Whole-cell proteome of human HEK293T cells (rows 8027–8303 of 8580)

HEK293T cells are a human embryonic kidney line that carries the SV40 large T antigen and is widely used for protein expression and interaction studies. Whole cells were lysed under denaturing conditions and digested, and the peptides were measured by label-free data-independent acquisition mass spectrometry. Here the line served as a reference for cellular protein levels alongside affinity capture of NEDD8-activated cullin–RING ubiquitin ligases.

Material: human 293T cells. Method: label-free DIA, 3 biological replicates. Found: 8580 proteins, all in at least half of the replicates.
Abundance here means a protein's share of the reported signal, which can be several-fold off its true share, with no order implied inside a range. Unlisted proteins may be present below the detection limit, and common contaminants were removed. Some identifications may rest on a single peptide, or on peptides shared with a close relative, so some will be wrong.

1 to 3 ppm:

| symbol | name |
| --- | --- |
| ABHD13 | Protein ABHD13 |
| ABI3 | ABI gene family member 3 |
| ABTB3 | Ankyrin repeat- and BTB/POZ domain-containing protein 3 |
| ADGRB3 | Adhesion G protein-coupled receptor B3 |
| ADGRE2 | Adhesion G protein-coupled receptor E2 |
| AKR1C2 | Aldo-keto reductase family 1 member C2 |
| ANKRD13B | Ankyrin repeat domain-containing protein 13B |
| AP4B1 | AP-4 complex subunit beta-1 |
| AP5Z1 | AP-5 complex subunit zeta-1 |
| APBB1IP | Amyloid beta A4 precursor protein-binding family B member 1-interacting protein |
| ARL4C | ADP-ribosylation factor-like protein 4C |
| ARSA | Arylsulfatase A |
| ASH1L | Histone-lysine N-methyltransferase ASH1L |
| B3GNTL1 | Queuosine-tRNA galactosyltransferase |
| BCL9L | B-cell CLL/lymphoma 9-like protein |
| BMP7 | Bone morphogenetic protein 7 |
| BMPR1A | Bone morphogenetic protein receptor type-1A |
| BRF2 | Transcription factor IIIB 50 kDa subunit |
| CACNB3 | Voltage-dependent L-type calcium channel subunit beta-3 |
| CASP8AP2 | CASP8-associated protein 2 |
| CCDC14 | Coiled-coil domain-containing protein 14 |
| CCDC77 | Coiled-coil domain-containing protein 77 |
| CCDC9B | Coiled-coil domain-containing protein 9B |
| CCHCR1 | Coiled-coil alpha-helical rod protein 1 |
| CCND2 | G1/S-specific cyclin-D2 |
| CCNI | Cyclin-I |
| CD1D | Antigen-presenting glycoprotein CD1d |
| CD247 | T-cell surface glycoprotein CD3 zeta chain |
| CDC25B | M-phase inducer phosphatase 2 |
| CDC42SE2 | CDC42 small effector protein 2 |
| CEP120 | Centrosomal protein of 120 kDa |
| CERK | Ceramide kinase |
| CES2 | Cocaine esterase |
| CFAP410 | Cilia- and flagella-associated protein 410 |
| CHD6 | Chromodomain-helicase-DNA-binding protein 6 |
| CHFR | E3 ubiquitin-protein ligase CHFR |
| CHPF | Chondroitin sulfate synthase 2 |
| CLEC11A | C-type lectin domain family 11 member A |
| CLTCL1 | Clathrin heavy chain 2 |
| CNRIP1 | CB1 cannabinoid receptor-interacting protein 1 |
| CNTFR | Ciliary neurotrophic factor receptor subunit alpha |
| COQ10A/COQ10B | Coenzyme Q-binding protein COQ10 homolog A, mitochondrial |
| CORO2A | Coronin-2A |
| CPA4 | Carboxypeptidase A4 |
| CPEB4 | Cytoplasmic polyadenylation element-binding protein 4 |
| CPT1C | Palmitoyl thioesterase CPT1C |
| CRYBG2 | Beta/gamma crystallin domain-containing protein 2 |
| CSNK1G3 | Casein kinase I isoform gamma-3 |
| CTBS | Di-N-acetylchitobiase |
| CYLD | Ubiquitin carboxyl-terminal hydrolase CYLD |
| CYP2U1 | Cytochrome P450 2U1 |
| DALRD3 | DALR anticodon-binding domain-containing protein 3 |
| DCAF10 | DDB1- and CUL4-associated factor 10 |
| DDR2 | Discoidin domain-containing receptor 2 |
| DEPDC1 | DEP domain-containing protein 1A |
| DEPDC1B | DEP domain-containing protein 1B |
| DGKQ | Diacylglycerol kinase theta |
| DHRS13 | Dehydrogenase/reductase SDR family member 13 |
| DNAJB9 | DnaJ homolog subfamily B member 9 |
| DSE | Dermatan-sulfate epimerase |
| DTX3L | E3 ubiquitin-protein ligase DTX3L |
| DUSP23 | Dual specificity protein phosphatase 23 |
| E2F7 | Transcription factor E2F7 |
| EIF2AK1 | Eukaryotic translation initiation factor 2-alpha kinase 1 |
| ELOVL6 | Very long chain fatty acid elongase 6 |
| EPHA3 | Ephrin type-A receptor 3 |
| ETFRF1 | Electron transfer flavoprotein regulatory factor 1 |
| FAM111A | Serine protease FAM111A |
| FAM114A1 | Protein NOXP20 |
| FAM210B | Protein FAM210B, mitochondrial |
| FBXO38 | F-box only protein 38 |
| FBXW4 | F-box/WD repeat-containing protein 4 |
| FBXW5 | F-box/WD repeat-containing protein 5 |
| FCHSD1 | F-BAR and double SH3 domains protein 1 |
| FGD6 | FYVE, RhoGEF and PH domain-containing protein 6 |
| FGF2 | Fibroblast growth factor 2 |
| FGGY | FGGY carbohydrate kinase domain-containing protein |
| FMNL3 | Formin-like protein 3 |
| FRMD6 | FERM domain-containing protein 6 |
| GALNT10 | Polypeptide N-acetylgalactosaminyltransferase 10 |
| GALNT11 | Polypeptide N-acetylgalactosaminyltransferase 11 |
| GAS7 | Growth arrest-specific protein 7 |
| GIMAP6 | GTPase IMAP family member 6 |
| GLUD2 | Glutamate dehydrogenase 2, mitochondrial |
| GOLGA6L10 | Golgin subfamily A member 6-like protein 10 |
| GPNMB | Transmembrane glycoprotein NMB |
| GPRC5C | G-protein coupled receptor family C group 5 member C |
| HACD1 | Very-long-chain (3R)-3-hydroxyacyl-CoA dehydratase 1 |
| HELZ2 | 3'-5' exoribonuclease HELZ2 |
| HID1 | Protein HID1 |
| HVCN1 | Voltage-gated hydrogen channel 1 |
| IBTK | Inhibitor of Bruton tyrosine kinase |
| IFI27L2 | Interferon alpha-inducible protein 27-like protein 2 |
| IKZF1 | DNA-binding protein Ikaros |
| IL4I1 | L-amino-acid oxidase |
| ITGA8 | Integrin alpha-8 |
| JAKMIP1 | Janus kinase and microtubule-interacting protein 1 |
| JRK | Jerky protein homolog |
| KBTBD11 | Kelch repeat and BTB domain-containing protein 11 |
| KBTBD2 | Kelch repeat and BTB domain-containing protein 2 |
| KIAA0513 | Uncharacterized protein KIAA0513 |
| KIF18A | Kinesin-like protein KIF18A |
| KPTN | KICSTOR complex protein kaptin |
| KRCC1 | Lysine-rich coiled-coil protein 1 |
| LAMA3 | Laminin subunit alpha-3 |
| LEPROT | Leptin receptor gene-related protein |
| LEPROTL1 | Leptin receptor overlapping transcript-like 1 |
| LIPT2 | Octanoyl-[acyl-carrier-protein]:protein N-octanoyltransferase LIPT2, mitochondrial |
| LNX2 | Ligand of Numb protein X 2 |
| LUM | Lumican |
| MAFK | Transcription factor MafK |
| MAPKAP1 | Target of rapamycin complex 2 subunit MAPKAP1 |
| MAPKAPK5 | MAP kinase-activated protein kinase 5 |
| MAPKBP1 | Mitogen-activated protein kinase-binding protein 1 |
| MAST3 | Microtubule-associated serine/threonine-protein kinase 3 |
| MBTD1 | MBT domain-containing protein 1 |
| METTL25 | Probable methyltransferase-like protein 25 |
| MFHAS1 | Malignant fibrous histiocytoma-amplified sequence 1 |
| MGAT4B | Alpha-1,3-mannosyl-glycoprotein 4-beta-N-acetylglucosaminyltransferase B |
| MICAL2 | [F-actin]-monooxygenase MICAL2 |
| MPV17 | Mitochondrial inner membrane protein Mpv17 |
| MSRB3 | Methionine-R-sulfoxide reductase B3 |
| MT1F | Metallothionein-1F |
| MTHFD2L | Bifunctional methylenetetrahydrofolate dehydrogenase/cyclohydrolase 2, mitochondrial |
| MTSS2 | Protein MTSS 2 |
| MTUS1 | Microtubule-associated tumor suppressor 1 |
| MXRA8 | Matrix remodeling-associated protein 8 |
| MYB | Transcriptional activator Myb |
| NAGA | Alpha-N-acetylgalactosaminidase |
| NBEA | Neurobeachin |
| NECTIN1 | Nectin-1 |
| NETO2 | Neuropilin and tolloid-like protein 2 |
| NGEF | Ephexin-1 |
| NGFR | Tumor necrosis factor receptor superfamily member 16 |
| NMB | Neuromedin-B |
| NOTCH1 | Neurogenic locus notch homolog protein 1 |
| NPL | N-acetylneuraminate lyase |
| NR0B1 | Nuclear receptor subfamily 0 group B member 1 |
| NR1H2 | Oxysterols receptor LXR-beta |
| NUDT6 | Nucleoside diphosphate-linked moiety X motif 6 |
| OCC1 | Overexpressed in colon carcinoma 1 protein |
| OTUD1 | OTU domain-containing protein 1 |
| P3H2 | Prolyl 3-hydroxylase 2 |
| PAPPA2 | Pappalysin-2 |
| PCOLCE | Procollagen C-endopeptidase enhancer 1 |
| PCSK6 | Proprotein convertase subtilisin/kexin type 6 |
| PDE5A | cGMP-specific 3',5'-cyclic phosphodiesterase |
| PEG10 | Retrotransposon-derived protein PEG10 |
| PEX16 | Peroxisomal membrane protein PEX16 |
| PHLDA2 | Pleckstrin homology-like domain family A member 2 |
| PHTF2 | Protein PHTF2 |
| PIEZO1 | Piezo-type mechanosensitive ion channel component 1 |
| PIGX | GPI alpha-1,4-mannosyltransferase I, stabilizing subunit |
| PIK3AP1 | Phosphoinositide 3-kinase adapter protein 1 |
| PIK3C2B | Phosphatidylinositol 4-phosphate 3-kinase C2 domain-containing subunit beta |
| PITX2 | Pituitary homeobox 2 |
| PKNOX2 | Homeobox protein PKNOX2 |
| PLCH1 | 1-phosphatidylinositol 4,5-bisphosphate phosphodiesterase eta-1 |
| PLD1 | Phospholipase D1 |
| PLD2 | Phospholipase D2 |
| PLEKHH3 | Pleckstrin homology domain-containing family H member 3 |
| PMS2P11 | Putative postmeiotic segregation increased 2-like protein 11 |
| POC1A | POC1 centriolar protein homolog A |
| POMGNT1 | Protein O-linked-mannose beta-1,2-N-acetylglucosaminyltransferase 1 |
| PPP2R3C | Serine/threonine-protein phosphatase 2A regulatory subunit B'' subunit gamma |
| PRKCE | Protein kinase C epsilon type |
| PRR36 | Proline-rich protein 36 |
| PRSS8 | Prostasin |
| PSD4 | PH and SEC7 domain-containing protein 4 |
| PSMB10 | Proteasome subunit beta type-10 |
| RAB11FIP4 | Rab11 family-interacting protein 4 |
| RAB3IL1 | Guanine nucleotide exchange factor for Rab-3A |
| RAD54L | DNA repair and recombination protein RAD54-like |
| RAPGEFL1 | Rap guanine nucleotide exchange factor-like 1 |
| RCOR2 | REST corepressor 2 |
| RCSD1 | CapZ-interacting protein |
| RFTN1 | Raftlin |
| RGP1 | RAB6A-GEF complex partner protein 2 |
| RGS14 | Regulator of G-protein signaling 14 |
| RHBDF2 | Inactive rhomboid protein 2 |
| RHOBTB3 | Rho-related BTB domain-containing protein 3 |
| RHOF | Rho-related GTP-binding protein RhoF |
| RILP | Rab-interacting lysosomal protein |
| RIT1 | GTP-binding protein Rit1 |
| RMND5B | E3 ubiquitin-protein transferase RMND5B |
| RNF121 | E3 ubiquitin ligase RNF121 |
| RPGR | X-linked retinitis pigmentosa GTPase regulator |
| RTN4RL2 | Reticulon-4 receptor-like 2 |
| RUNX1 | Runt-related transcription factor 1 |
| SAMD9 | Sterile alpha motif domain-containing protein 9 |
| SAMD9L | Sterile alpha motif domain-containing protein 9-like |
| SARAF | Store-operated calcium entry-associated regulatory factor |
| SCML1 | Sex comb on midleg-like protein 1 |
| SDK2 | Protein sidekick-2 |
| SEMA3A | Semaphorin-3A |
| SEMA4B | Semaphorin-4B |
| SEMA4D | Semaphorin-4D |
| SENP7 | Sentrin-specific protease 7 |
| SFXN3 | Sideroflexin-3 |
| SGMS2 | Phosphatidylcholine:ceramide cholinephosphotransferase 2 |
| SGO2 | Shugoshin 2 |
| SH3BP5L | SH3 domain-binding protein 5-like |
| SKAP1 | Src kinase-associated phosphoprotein 1 |
| SLC12A4 | Solute carrier family 12 member 4 |
| SLC12A8 | Solute carrier family 12 member 8 |
| SLC15A4 | Solute carrier family 15 member 4 |
| SLC19A2 | Thiamine transporter 1 |
| SLC25A25 | Mitochondrial adenyl nucleotide antiporter SLC25A25 |
| SLC25A40 | Mitochondrial glutathione transporter SLC25A40 |
| SLC27A2 | Long-chain fatty acid transport protein 2 |
| SLFN5 | Schlafen family member 5 |
| SNX16 | Sorting nexin-16 |
| SNX19 | Sorting nexin-19 |
| SPARC | SPARC |
| SPHK1 | Sphingosine kinase 1 |
| SPINT2 | Kunitz-type protease inhibitor 2 |
| SPTLC3 | Serine palmitoyltransferase 3 |
| SRGAP3 | SLIT-ROBO Rho GTPase-activating protein 3 |
| SRSF8 | Serine/arginine-rich splicing factor 8 |
| ST3GAL2 | CMP-N-acetylneuraminate-beta-galactosamide-alpha-2,3-sialyltransferase 2 |
| STARD13 | StAR-related lipid transfer protein 13 |
| STBD1 | Starch-binding domain-containing protein 1 |
| STK32C | Serine/threonine-protein kinase 32C |
| STK36 | Serine/threonine-protein kinase 36 |
| SUCO | SUN domain-containing ossification factor |
| SULF2 | Extracellular sulfatase Sulf-2 |
| SWI5 | DNA repair protein SWI5 homolog |
| TATDN2 | 3'-5' RNA nuclease TATDN2 |
| TBC1D22B | TBC1 domain family member 22B |
| TCEA2 | Transcription elongation factor A protein 2 |
| TEF | Thyrotroph embryonic factor |
| TENM4 | Teneurin-4 |
| TENT2 | Poly(A) RNA polymerase GLD2 |
| TENT5C | Terminal nucleotidyltransferase 5C |
| TFAP2C | Transcription factor AP-2 gamma |
| TGFB1 | Transforming growth factor beta-1 proprotein |
| THBS2 | Thrombospondin-2 |
| TMCO6 | Transmembrane and coiled-coil domain-containing protein 6 |
| TMEM120B | Transmembrane protein 120B |
| TMEM208 | Transmembrane protein 208 |
| TMEM231 | Transmembrane protein 231 |
| TMEM50A | Transmembrane protein 50A |
| TMEM68 | DGAT1/2-independent enzyme synthesizing storage lipids |
| TMEM69 | Transmembrane protein 69 |
| TMTC2 | Protein O-mannosyl-transferase TMTC2 |
| TOR2A | Torsin-2A |
| TPST2 | Protein-tyrosine sulfotransferase 2 |
| TRAF5 | TNF receptor-associated factor 5 |
| TRIM38 | E3 ubiquitin-protein ligase TRIM38 |
| TRO | Trophinin |
| TSPAN31 | Tetraspanin-31 |
| TSPYL5 | Testis-specific Y-encoded-like protein 5 |
| UBE3B | Ubiquitin-protein ligase E3B |
| UPP1 | Uridine phosphorylase 1 |
| USP18 | Ubl carboxyl-terminal hydrolase 18 |
| USP27X | Ubiquitin carboxyl-terminal hydrolase 27 |
| VAMP5 | Vesicle-associated membrane protein 5 |
| VGF | Neurosecretory protein VGF |
| VLDLR | Very low-density lipoprotein receptor |
| VPS13D | Intermembrane lipid transfer protein VPS13D |
| VWA1 | von Willebrand factor A domain-containing protein 1 |
| WEE1 | Wee1-like protein kinase |
| YIPF2 | Protein YIPF2 |
| ZBED5 | Zinc finger BED domain-containing protein 5 |
| ZBTB1 | Zinc finger and BTB domain-containing protein 1 |
| ZBTB34 | Zinc finger and BTB domain-containing protein 34 |
| ZCCHC4 | rRNA N(6)-adenosine-methyltransferase ZCCHC4 |
| ZFAND2B | AN1-type zinc finger protein 2B |
| ZFYVE1 | Zinc finger FYVE domain-containing protein 1 |
| ZHX1-C8orf76/C8orf76 | Zinc fingers and homeoboxes protein 1, isoform 2 |
| ZNF16 | Zinc finger protein 16 |
| ZNF410 | Zinc finger protein 410 |
| ZNF483 | Zinc finger protein 483 |
| ZNF711 | Zinc finger protein 711 |
| ZNF740 | Zinc finger protein 740 |
| ZNF746/ZNF783/ZNF767P/… | Zinc finger protein 746 |
| ZNF865 | Zinc finger protein 865 |